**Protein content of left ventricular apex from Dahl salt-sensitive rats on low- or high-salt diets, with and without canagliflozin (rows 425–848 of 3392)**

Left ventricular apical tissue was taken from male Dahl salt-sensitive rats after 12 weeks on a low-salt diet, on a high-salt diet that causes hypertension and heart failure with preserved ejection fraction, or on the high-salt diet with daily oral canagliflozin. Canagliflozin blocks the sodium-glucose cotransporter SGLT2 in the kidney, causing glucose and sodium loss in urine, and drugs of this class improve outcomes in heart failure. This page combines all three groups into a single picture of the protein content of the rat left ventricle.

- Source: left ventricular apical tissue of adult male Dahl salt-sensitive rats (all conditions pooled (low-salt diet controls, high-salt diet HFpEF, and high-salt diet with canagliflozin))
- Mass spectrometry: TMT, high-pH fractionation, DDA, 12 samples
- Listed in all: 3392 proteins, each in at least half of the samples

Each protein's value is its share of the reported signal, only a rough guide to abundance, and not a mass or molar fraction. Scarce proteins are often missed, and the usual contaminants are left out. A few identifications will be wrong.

| Rank | Gene name | Accession | Abundance (ppm) |
| --- | --- | --- | --- |
| 425 | Iars | F1LS86 | 510 |
| 426 | Bpnt1 | A0A0G2K0V3 | 510 |
| 427 | Nqo2 | Q6AY80 | 510 |
| 428 | Kars1 | Q5XIM7 | 500 |
| 429 | Park7 | O88767 | 500 |
| 430 | Eea1 | F1LUA1 | 500 |
| 431 | Ndufa4 | B2RZD6 | 500 |
| 432 | Vars1 | Q04462 | 500 |
| 433 | Itgb1 | P49134 | 500 |
| 434 | Apoe | P02650 | 500 |
| 435 | Eif3a | Q1JU68 | 500 |
| 436 | Pabpc4 | G3V9N0 | 500 |
| 437 | Cct6a | Q3MHS9 | 490 |
| 438 | Jph2 | Q2PS20 | 490 |
| 439 | Pitrm1 | D3ZUF9 | 490 |
| 440 | Col6a1 | D3ZUL3 | 490 |
| 441 | Ptges2 | D4AE56 | 490 |
| 442 | Art3 | A0A0G2K8S9 | 490 |
| 443 | Ndufb11 | D4A7L4 | 490 |
| 444 | Rps3 | P62909 | 490 |
| 445 | Ppib | P24368 | 480 |
| 446 | Apobec2 | B4F789 | 480 |
| 447 | Dpysl2 | P47942 | 480 |
| 448 | Cct7 | D4AC23 | 480 |
| 449 | Ndufab1 | D3ZF13 | 480 |
| 450 | Psmc1 | P62193 | 480 |
| 451 | Hspa12b | D3ZVM5 | 480 |
| 452 | Rpl6 | P21533 | 480 |
| 453 | Bcam | Q9ESS6 | 480 |
| 454 | Pdcd6ip | Q9QZA2 | 480 |
| 455 | Rab1b | P10536 | 470 |
| 456 | Gyg1 | O08730 | 470 |
| 457 | Ncl | P13383 | 470 |
| 458 | Mt-nd5 | P11661 | 470 |
| 459 | Ak3 | P29411 | 470 |
| 460 | Gstk1 | P24473 | 470 |
| 461 | Tagln2 | Q5XFX0 | 470 |
| 462 | Glod4 | Q5I0D1 | 470 |
| 463 | Gnb2 | P54313 | 470 |
| 464 | Kank2 | D3ZD05 | 470 |
| 465 | Atp1b1 | P07340 | 470 |
| 466 | Mylk3 | E9PT87 | 470 |
| 467 | Psma3 | P18422 | 470 |
| 468 | Rhoa | P61589 | 460 |
| 469 | Ppp5c | P53042 | 460 |
| 470 | Pnp | P85973 | 460 |
| 471 | Pgam1 | P25113 | 460 |
| 472 | Prdx1 | Q63716 | 460 |
| 473 | Trap1 | Q5XHZ0 | 460 |
| 474 | Acta1 | P68136 | 450 |
| 475 | Acad8 | M0RDK9 | 450 |
| 476 | Snd1 | Q66X93 | 450 |
| 477 | Hp | P06866 | 450 |
| 478 | Ptgr2 | Q5BK81 | 450 |
| 479 | Xirp1 | D4ABA9 | 450 |
| 480 | Cp | P13635 | 450 |
| 481 | Acot9 | Q5U2X8 | 450 |
| 482 | Cdh2 | Q9Z1Y3 | 450 |
| 483 | Cap2 | P52481 | 450 |
| 484 | Ctnnb1 | Q9WU82 | 450 |
| 485 | Slc27a1 | P97849 | 450 |
| 486 | Vwa8 | A0A0G2K3W1 | 450 |
| 487 | Slc4a1 | P23562 | 440 |
| 488 | Lmcd1 | Q6AYF2 | 440 |
| 489 | Prdx3 | Q9Z0V6 | 440 |
| 490 | Cct4 | Q7TPB1 | 440 |
| 491 | Rpn1 | P07153 | 440 |
| 492 | Acyp1 | D4A6X4 | 440 |
| 493 | Gpx1 | P04041 | 440 |
| 494 | Cfl1 | P45592 | 440 |
| 495 | Sgcd | F1LYS7 | 430 |
| 496 | Ywhaq | P68255 | 430 |
| 497 | Serpinh1 | P29457 | 430 |
| 498 | Ndufs7 | Q5RJN0 | 430 |
| 499 | Uqcrh | Q5M9I5 | 430 |
| 500 | H2afx | D3ZXP3 | 430 |
| 501 | Aprt | P36972 | 430 |
| 502 | Nudc | Q63525 | 430 |
| 503 | Ppid | Q6DGG0 | 430 |
| 504 | Abcb8 | Q5RKI8 | 430 |
| 505 | Rdx | Q5WQV5 | 430 |
| 506 | Clic4 | Q9Z0W7 | 430 |
| 507 | Txlnb | A0A0G2K2T1 | 420 |
| 508 | F2 | P18292 | 420 |
| 509 | Tfam | Q91ZW1 | 420 |
| 510 | Prdx2 | P35704 | 420 |
| 511 | Gdi1 | P50398 | 420 |
| 512 | Rars1 | P40329 | 420 |
| 513 | Adh5 | P12711 | 420 |
| 514 | Apoh | P26644 | 420 |
| 515 | Fbln5 | Q9WVH8 | 420 |
| 516 | Rplp0 | P19945 | 420 |
| 517 | Ank2 | A0A0G2JZ56 | 420 |
| 518 | Ywhah | P68511 | 420 |
| 519 | Fam210a | Q5XIJ4 | 420 |
| 520 | Acy1a | Q6AYS7 | 410 |
| 521 | Cct5 | Q68FQ0 | 410 |
| 522 | Lims1 | C0KUC6 | 410 |
| 523 | Limch1 | F1M392 | 410 |
| 524 | Ppif | P29117 | 410 |
| 525 | Rnh1 | P29315 | 410 |
| 526 | Akr1a1 | P51635 | 410 |
| 527 | Usp5 | D3ZVQ0 | 410 |
| 528 | Ces1c | P10959 | 410 |
| 529 | LOC689064 | P11517 | 410 |
| 530 | Hnrnpc | G3V9R8 | 410 |
| 531 | Eif4g1 | D3ZU13 | 400 |
| 532 | Tpm3 | Q63610 | 400 |
| 533 | Tpt1 | P63029 | 400 |
| 534 | Nlrx1 | Q5FVQ8 | 400 |
| 535 | Ahcy | P10760 | 400 |
| 536 | Dsg2 | F1LYX9 | 400 |
| 537 | Eif3b | Q4G061 | 400 |
| 538 | Ldhd | A0A0G2K1W9 | 400 |
| 539 | Tst | P24329 | 400 |
| 540 | Dars1 | P15178 | 400 |
| 541 | Bsg | P26453 | 400 |
| 542 | C1qbp | O35796 | 400 |
| 543 | Hmgcl | P97519 | 400 |
| 544 | Rab2a | P05712 | 400 |
| 545 | Psap | P10960 | 400 |
| 546 | Rps19 | P17074 | 400 |
| 547 | Pbxip1 | A2VD12 | 400 |
| 548 | Cul5 | Q9JJ31 | 400 |
| 549 | Epb41l2 | D3ZM69 | 400 |
| 550 | RGD1310507 | A0A0G2K896 | 400 |
| 551 | St13 | P50503 | 400 |
| 552 | Gmps | Q4V7C6 | 400 |
| 553 | Acsf3 | D3ZUX7 | 390 |
| 554 | Psma7 | P48004 | 390 |
| 555 | Dtna | D4A772 | 390 |
| 556 | Pmm2 | B5DF46 | 390 |
| 557 | Ahsg | P24090 | 390 |
| 558 | Tars2 | Q68FW7 | 390 |
| 559 | Gnai2 | P04897 | 390 |
| 560 | Col14a1 | D3ZZT9 | 390 |
| 561 | Bckdhb | P35738 | 390 |
| 562 | Bdh1 | P29147 | 390 |
| 563 | Ubr4 | Q2TL32 | 390 |
| 564 | Capzb | Q5XI32 | 390 |
| 565 | Xdh | P22985 | 390 |
| 566 | Hdlbp | Q9Z1A6 | 390 |
| 567 | Ddah1 | O08557 | 390 |
| 568 | Psma4 | P21670 | 390 |
| 569 | Ppp1cb | P62142 | 380 |
| 570 | Spta1 | D4A678 | 380 |
| 571 | Mfn1 | Q8R4Z9 | 380 |
| 572 | Clpx | Q5U2U0 | 380 |
| 573 | Lta4h | P30349 | 380 |
| 574 | Ola1 | A0JPJ7 | 380 |
| 575 | Calr | P18418 | 380 |
| 576 | Cox6c2 | P11951 | 380 |
| 577 | Coq5 | Q4G064 | 380 |
| 578 | Ap2a1 | D3ZUY8 | 380 |
| 579 | Rpsa | P38983 | 380 |
| 580 | Npm1 | P13084 | 380 |
| 581 | Acox1 | P07872 | 380 |
| 582 | Apoo | M0R7V3 | 380 |
| 583 | Mt-nd1 | P03889 | 380 |
| 584 | Timm44 | O35094 | 380 |
| 585 | Cacna2d1 | P54290 | 380 |
| 586 | Ndufb4 | F1LPG5 | 370 |
| 587 | Auh | F1LU71 | 370 |
| 588 | Ndufb8 | B2RYS8 | 370 |
| 589 | Rpl7 | P05426 | 370 |
| 590 | Hyou1 | Q63617 | 370 |
| 591 | Ndufa8 | A0A0G2JVL6 | 370 |
| 592 | Pdk2 | Q64536 | 370 |
| 593 | Rpl3l | D4A9G1 | 370 |
| 594 | Flot1 | Q9Z1E1 | 370 |
| 595 | Igg-2a | P20760 | 370 |
| 596 | Macrod1 | Q8K4G6 | 370 |
| 597 | Psmb2 | P40307 | 370 |
| 598 | Pgd | P85968 | 370 |
| 599 | Coq9 | Q68FT1 | 370 |
| 600 | Por | P00388 | 370 |
| 601 | Dctn2 | Q6AYH5 | 370 |
| 602 | Reep5 | B2RZ37 | 370 |
| 603 | Sh3glb1 | Q6AYE2 | 360 |
| 604 | Grpel1 | P97576 | 360 |
| 605 | LOC100912599 | D3ZCZ9 | 360 |
| 606 | Rpl10 | Q6PDV7 | 360 |
| 607 | Pxn | Q66H76 | 360 |
| 608 | Ank3 | O70511 | 360 |
| 609 | Kyat3 | Q58FK9 | 360 |
| 610 | Ckap4 | D3ZH41 | 360 |
| 611 | Xpo1 | Q80U96 | 360 |
| 612 | Prkaca | P27791 | 360 |
| 613 | Pacsin2 | Q9QY17 | 360 |
| 614 | Ttc38 | D4ACL2 | 360 |
| 615 | Ehbp1l1 | A0A0G2K6R8 | 360 |
| 616 | Hnrnpm | Q62826 | 360 |
| 617 | Utrn | G3V7L1 | 350 |
| 618 | Dstn | Q7M0E3 | 350 |
| 619 | Hspa1b/Hspa1a | P0DMW1 | 350 |
| 620 | Uso1 | P41542 | 350 |
| 621 | Mapkapk2 | Q80ZF4 | 350 |
| 622 | Oxnad1 | A0A0G2K466 | 350 |
| 623 | Rps12 | P63324 | 350 |
| 624 | Parvb | D3ZKG5 | 350 |
| 625 | Psma6 | P60901 | 350 |
| 626 | Ociad1 | Q5XIG4 | 350 |
| 627 | Psmd13 | B0BN93 | 340 |
| 628 | Hp1bp3 | Q6P747 | 340 |
| 629 | Mlip | A0A096MK47 | 340 |
| 630 | Myh4 | Q29RW1 | 340 |
| 631 | Cavin4 | B1PRL5 | 340 |
| 632 | Gsta4 | P14942 | 340 |
| 633 | Supv3l1 | Q5EBA1 | 340 |
| 634 | Bcs1l | Q5XIM0 | 340 |
| 635 | Ppp2ca | P63331 | 340 |
| 636 | Flot2 | Q9Z2S9 | 340 |
| 637 | Naa15 | D3ZD89 | 340 |
| 638 | Srsf1 | D4A9L2 | 340 |
| 639 | Sord | P27867 | 340 |
| 640 | Eif3j | A0JPM9 | 340 |
| 641 | Esd | B0BNE5 | 340 |
| 642 | Svil | F1M155 | 340 |
| 643 | Sccpdh | Q6AY30 | 340 |
| 644 | Atxn10 | Q9ER24 | 340 |
| 645 | Rras2 | Q5BJU0 | 340 |
| 646 | Hmgb1 | P63159 | 330 |
| 647 | Rab7a | P09527 | 330 |
| 648 | Farp1 | F1LYQ8 | 330 |
| 649 | Psmc5 | P62198 | 330 |
| 650 | Cav1 | P41350 | 330 |
| 651 | Eml1 | Q4V8C3 | 330 |
| 652 | Stat1 | Q6P6Q7 | 330 |
| 653 | Ctsd | P24268 | 330 |
| 654 | Ptgr1 | P97584 | 330 |
| 655 | Dbi | P11030 | 330 |
| 656 | Tpm2 | P58775 | 330 |
| 657 | Phyh | P57093 | 330 |
| 658 | Klc1 | P37285 | 330 |
| 659 | Coq3 | Q63159 | 330 |
| 660 | Fyco1 | D3Z9D2 | 330 |
| 661 | Pafah1b1 | P63004 | 330 |
| 662 | Rplp2 | P02401 | 320 |
| 663 | Pyroxd2 | Q68FT3 | 320 |
| 664 | Sardh | Q64380 | 320 |
| 665 | Rtn4ip1 | B2GUZ6 | 320 |
| 666 | Ndufv3 | O54755 | 320 |
| 667 | Tjp1 | A0A0G2K2P5 | 320 |
| 668 | Dnaja4 | Q4QR73 | 320 |
| 669 | Hspb6 | P97541 | 320 |
| 670 | Eif5a | Q3T1J1 | 320 |
| 671 | Prep | O70196 | 320 |
| 672 | Psmd12 | Q5XIC6 | 320 |
| 673 | Pdpr | D3ZXA6 | 320 |
| 674 | Cyb5r3 | P20070 | 320 |
| 675 | Mars | D3Z941 | 320 |
| 676 | Anxa4 | P55260 | 320 |
| 677 | Glg1 | Q62638 | 320 |
| 678 | Ppp1r12a | Q10728 | 320 |
| 679 | Ndufb5 | D4A565 | 320 |
| 680 | Agt | P01015 | 320 |
| 681 | Dag1 | F1M8K0 | 320 |
| 682 | Igf2r | G3V824 | 320 |
| 683 | Myl7 | F1M7K3 | 320 |
| 684 | Tomm34 | Q3KRD5 | 320 |
| 685 | Qdpr | P11348 | 320 |
| 686 | Abcc9 | Q63563 | 320 |
| 687 | Prelp | Q9EQP5 | 320 |
| 688 | Thop1 | P24155 | 320 |
| 689 | Cmbl | Q7TP52 | 320 |
| 690 | C7 | A0A0G2K7X7 | 320 |
| 691 | Tnni3k | Q7TQP6 | 320 |
| 692 | Slc16a1 | P53987 | 310 |
| 693 | Pc | P52873 | 310 |
| 694 | Pitpna | P16446 | 310 |
| 695 | Rpl5 | P09895 | 310 |
| 696 | Rack1 | P63245 | 310 |
| 697 | Paics | P51583 | 310 |
| 698 | Pgls | P85971 | 310 |
| 699 | Ran/Rasl2-9 | P62828 | 310 |
| 700 | Rps11 | P62282 | 310 |
| 701 | Hspb8 | Q9EPX0 | 310 |
| 702 | Caprin1 | Q5M9G3 | 310 |
| 703 | Mtx2 | Q5U1Z9 | 310 |
| 704 | Capza2 | Q3T1K5 | 310 |
| 705 | Mypn | D4A7X7 | 310 |
| 706 | Ndufs5 | B5DEL8 | 310 |
| 707 | Sod1 | P07632 | 310 |
| 708 | Coq6 | Q68FU7 | 310 |
| 709 | Echdc2 | D3ZIL6 | 310 |
| 710 | Abca8a | D3ZXD2 | 310 |
| 711 | Rpl13a | P35427 | 310 |
| 712 | Myl6 | Q64119 | 310 |
| 713 | Fis1 | P84817 | 310 |
| 714 | Ambp | Q64240 | 310 |
| 715 | Cap1 | Q08163 | 310 |
| 716 | Kpnb1 | P52296 | 310 |
| 717 | Gsto1 | Q9Z339 | 310 |
| 718 | Rab11a/Rab11b | P62494 | 310 |
| 719 | Lum | P51886 | 310 |
| 720 | Adsl | D3ZW08 | 310 |
| 721 | Mpi | Q68FX1 | 310 |
| 722 | Mpst | P97532 | 310 |
| 723 | Add1 | Q63028 | 310 |
| 724 | Adk | Q64640 | 310 |
| 725 | Dhrs4 | Q8VID1 | 310 |
| 726 | Rpl7a | P62425 | 310 |
| 727 | Plaa | P54319 | 300 |
| 728 | Osbp | D4A9D8 | 300 |
| 729 | Slc12a7 | Q5RK27 | 300 |
| 730 | Calm3/Calm2/Calm1 | P0DP31 | 300 |
| 731 | Hspb7 | Q9QUK5 | 300 |
| 732 | Eif4g2 | F1LN59 | 300 |
| 733 | Pcbp2 | Q6AYU2 | 300 |
| 734 | Tpm4 | P09495 | 300 |
| 735 | Tbrg4 | Q5M9G9 | 300 |
| 736 | Prkaa2 | Q09137 | 300 |
| 737 | Dnaja3 | Q2UZS7 | 300 |
| 738 | Psmc6 | G3V6W6 | 300 |
| 739 | Maip1 | Q6AY04 | 300 |
| 740 | Txn | P11232 | 300 |
| 741 | Atp5mk | Q9JJW3 | 300 |
| 742 | Dpysl3 | Q62952 | 300 |
| 743 | Pmpcb | Q03346 | 300 |
| 744 | Nsf | Q9QUL6 | 300 |
| 745 | Tfrc | Q99376 | 300 |
| 746 | Ca1 | B0BNN3 | 290 |
| 747 | Cav3 | P51638 | 290 |
| 748 | Cars2 | B2GV57 | 290 |
| 749 | Eif2s3y/Eif2s3 | C9WPN6 | 290 |
| 750 | DMN | Q810D0 | 290 |
| 751 | Twf2 | B0BMY7 | 290 |
| 752 | Bcap31 | Q6AY58 | 290 |
| 753 | Idh3g | P41565 | 290 |
| 754 | Ndufb6 | D3ZZ21 | 290 |
| 755 | Synpo | Q9Z327 | 290 |
| 756 | Cox7a2l | B2RYT5 | 290 |
| 757 | Myo18a | D3ZFD0 | 290 |
| 758 | Agk | D3Z9L0 | 290 |
| 759 | Scarb2 | P27615 | 290 |
| 760 | Pdia6 | Q63081 | 290 |
| 761 | Ppp2r5a | D3ZDI7 | 290 |
| 762 | Atad3a | Q3KRE0 | 290 |
| 763 | Gk | Q63060 | 290 |
| 764 | Cops4 | Q68FS2 | 290 |
| 765 | Rps6 | P62755 | 290 |
| 766 | Palmd | Q4KM62 | 290 |
| 767 | Akr1c15 | D3ZF77 | 290 |
| 768 | Cse1l | D3ZPR0 | 290 |
| 769 | Synpo2l | D3ZZ68 | 290 |
| 770 | Pdia4 | P38659 | 290 |
| 771 | Arpc2 | P85970 | 290 |
| 772 | Uggt1 | Q9JLA3 | 290 |
| 773 | Fech | D3ZBM3 | 290 |
| 774 | Hspa4l | B4F772 | 290 |
| 775 | Cul1 | B1WBY1 | 290 |
| 776 | Hccs | D3ZL85 | 290 |
| 777 | Atp6v1a | D4A133 | 290 |
| 778 | Me1 | P13697 | 290 |
| 779 | Skp1 | Q6PEC4 | 290 |
| 780 | F1M4I1 | F1M4I1 | 290 |
| 781 | Abhd11 | D3ZXK4 | 280 |
| 782 | Dync1li1 | Q9QXU8 | 280 |
| 783 | Dnpep | Q4V8H5 | 280 |
| 784 | Qars1 | Q66H61 | 280 |
| 785 | Spr | P18297 | 280 |
| 786 | Blvrb | B5DF65 | 280 |
| 787 | Erlin2 | B5DEH2 | 280 |
| 788 | Capn2 | Q07009 | 280 |
| 789 | Ddx5 | Q6AYI1 | 280 |
| 790 | Usp24 | F1LSM0 | 280 |
| 791 | Pcmt1 | P22062 | 280 |
| 792 | Gars1 | Q5I0G4 | 280 |
| 793 | Aldh3a2 | P30839 | 280 |
| 794 | Apeh | P13676 | 280 |
| 795 | Dmac2l | Q5XIM4 | 280 |
| 796 | Pfkp | P47860 | 280 |
| 797 | Dnaja2 | O35824 | 280 |
| 798 | Mavs | Q66HG9 | 280 |
| 799 | Rab21 | Q6AXT5 | 280 |
| 800 | Pxdn | A0A0G2JWB6 | 280 |
| 801 | Rnpep | O09175 | 280 |
| 802 | Csrp1 | P47875 | 280 |
| 803 | Plcd1 | P10688 | 280 |
| 804 | Tuba4a | Q5XIF6 | 280 |
| 805 | Rac1 | Q6RUV5 | 280 |
| 806 | Mrc1 | D3ZD31 | 280 |
| 807 | Ccdc51 | Q5PPN7 | 280 |
| 808 | Prpf8 | G3V6H2 | 280 |
| 809 | Cul2 | D4A0H4 | 280 |
| 810 | Cox7a2 | P35171 | 280 |
| 811 | Copb2 | O35142 | 280 |
| 812 | Cndp2 | Q6Q0N1 | 270 |
| 813 | Hnrnpl | F1LQ48 | 270 |
| 814 | Nid2 | B5DFC9 | 270 |
| 815 | Septin11 | B3GNI6 | 270 |
| 816 | Ogn | D3ZVB7 | 270 |
| 817 | Fahd2a | B2RYW9 | 270 |
| 818 | Rmdn1 | Q4G069 | 270 |
| 819 | Ak4 | Q9WUS0 | 270 |
| 820 | Ndufaf1 | F1LWG4 | 270 |
| 821 | Map2k1 | Q01986 | 270 |
| 822 | Suox | Q07116 | 270 |
| 823 | Shmt2 | Q5U3Z7 | 270 |
| 824 | Mrpl12 | D3ZXF9 | 270 |
| 825 | Nsfl1c | O35987 | 270 |
| 826 | Ap3b1 | D3ZIF5 | 270 |
| 827 | Trim25 | Q6P7B3 | 270 |
| 828 | Spag9 | A0A0G2K6E8 | 270 |
| 829 | Rps14 | P13471 | 270 |
| 830 | Cfl2 | M0RC65 | 270 |
| 831 | Obsl1 | D3ZZ80 | 270 |
| 832 | Syne1 | A0A5P8DHN0 | 270 |
| 833 | Tmem65 | A1L1L9 | 270 |
| 834 | Nap1l4 | Q5U2Z3 | 270 |
| 835 | Ddost | Q641Y0 | 270 |
| 836 | Aspn | Q5XIH1 | 270 |
| 837 | Parp1 | P27008 | 270 |
| 838 | Ezr | P31977 | 270 |
| 839 | Psmd6 | Q6PCT9 | 270 |
| 840 | Psmc3 | Q63569 | 270 |
| 841 | Atad1 | Q505J9 | 270 |
| 842 | Cdh13 | Q8R490 | 270 |
| 843 | Lcp1 | Q5XI38 | 270 |
| 844 | Entpd1 | P97687 | 270 |
| 845 | Aoc3 | O08590 | 270 |
| 846 | Plcb4 | Q9QW07 | 270 |
| 847 | Pa2g4 | Q6AYD3 | 270 |
| 848 | Cdv3 | Q5XIM5 | 270 |